== SCPL35 – Serine carboxypeptidase-like 35, Arabidopsis thaliana [Q9LEY1] ==

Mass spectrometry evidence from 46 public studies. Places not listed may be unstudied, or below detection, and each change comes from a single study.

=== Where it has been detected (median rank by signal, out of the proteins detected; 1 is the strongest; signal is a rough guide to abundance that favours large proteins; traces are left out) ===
whole plant — #970 of 4600 (5 studies, 700 to 3200)
seed — #1100 of 4600 (2 studies, 850 to 1300)
leaf trichomes — #480 of 940 (1 study)
dry seed — #1000 of 2800 (1 study)
seedling — #1300 of 4500 (12 studies, middle half 990 to 1800)
leaf — #900 of 2100 (5 studies, 380 to 1300)
leaf epidermis — #1400 of 3700 (1 study)
shoot — #1700 of 5200 (4 studies, 700 to 2900)
leaf epidermis (Arabidopsis thaliana with Fusarium graminearum) — #1500 of 3600 (1 study)
rosette — #2200 of 3800 (3 studies, 1300 to 3700)
root — #4000 of 7100 (2 studies, 2900 to 5000)

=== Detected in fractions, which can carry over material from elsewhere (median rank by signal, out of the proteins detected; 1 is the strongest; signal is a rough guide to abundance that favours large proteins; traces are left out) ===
leaf apoplast, apoplastic fluid (Arabidopsis thaliana with Albugo candida) — #71 of 2000 (1 study)
chloroplasts — #120 of 3700 (1 study)
rosette, apoplast — #110 of 820 (1 study)
leaf apoplast, apoplastic fluid (Arabidopsis thaliana with Albugo laibachii) — #180 of 2000 (1 study)
leaf, thylakoid BN-PAGE band 3 — #89 of 380 (1 study)
leaf, thylakoid BN-PAGE band 1 — #100 of 460 (1 study)
leaf, cell wall — #240 of 2300 (1 study)
leaf apoplast, apoplastic fluid — #190 of 1400 (2 studies, 170 to 220)
leaf, apoplastic fluid — #210 of 1300 (1 study)
leaf, thylakoid BN-PAGE band 2 — #120 of 440 (1 study)
seed, monosomes — #950 of 6300 (1 study)
seed, polysomes — #910 of 5300 (1 study)

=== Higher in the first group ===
leaves of 28-day-old Arabidopsis thaliana plants; pNHP2 line vs wild type: 1.7-fold (n=3)
apoplastic fluid from leaves of Arabidopsis thaliana; Albugo candida Nc2 infection (10 days) vs uninfected: 3.2-fold (n=3)
apoplastic cell wall-associated proteins extracted with CaCl2 from rosettes of Arabidopsis thaliana accession Col-0; cold acclimation vs non-acclimated: 2.4-fold (n=4)
seeds of Arabidopsis thaliana Col-0; 26 h vs 6 h after imbibition: 3.8-fold (n=3)
seeds of Arabidopsis thaliana accession Col-0; imbibed (48 h) vs freshly harvested seeds, polysomal fraction: 5.6-fold (n=3)
6-day-old Arabidopsis thaliana Col-0 seedlings; lincomycin vs untreated, in Col-0: 1.5-fold (n=3)
Arabidopsis thaliana Col-0 plants; carbon starvation vs control with carbon: 3.7-fold (n=4)
Arabidopsis thaliana plants; carbon starvation vs control with carbon, in atg8 nine-gene mutant: 1.7-fold (n=4)

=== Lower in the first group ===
seeds of Arabidopsis thaliana accession Cvi-0 vs seeds of Arabidopsis thaliana accession Col-0; Cvi-0 vs Col-0, imbibed seeds, monosomal fraction: 10-fold (n=3)
seeds of Arabidopsis thaliana accession Cvi-0 vs seeds of Arabidopsis thaliana accession Col-0; Cvi-0 vs Col-0, imbibed seeds, polysomal fraction: 9.1-fold (n=3)
whole seedlings of Arabidopsis thaliana Col-0 grown 3 days in the dark; 24 h white light vs 0 h (etiolated): 2-fold (n=3)
whole seedlings of Arabidopsis thaliana Col-0 grown 3 days in the dark; 72 h white light vs 0 h (etiolated): 2-fold (n=3)
whole seedlings of Arabidopsis thaliana Col-0 grown 3 days in the dark; 96 h white light vs 0 h (etiolated): 2.1-fold (n=3)
Arabidopsis thaliana Col-0 plants; nitrogen starvation vs control with nitrogen: 2.8-fold (n=4)
Arabidopsis thaliana plants; nitrogen starvation vs control with nitrogen, in atg5 knockout: 7.8-fold (n=4)
Arabidopsis thaliana plants; nitrogen starvation vs control with nitrogen, in atg7 knockout: 5.7-fold (n=4)
Arabidopsis thaliana plants; nitrogen starvation vs control with nitrogen, in atg8 nine-gene mutant: 2.6-fold (n=4)

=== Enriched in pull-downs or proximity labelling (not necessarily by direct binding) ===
AtGRP7 RNA-bait pull-downs from nuclear protein extract of Arabidopsis thaliana seedlings vs empty-bead pull-downs from nuclear protein extract of Arabidopsis thaliana seedlings; AtGRP7 RNA bait pull-down vs empty beads: 2.2-fold (n=4)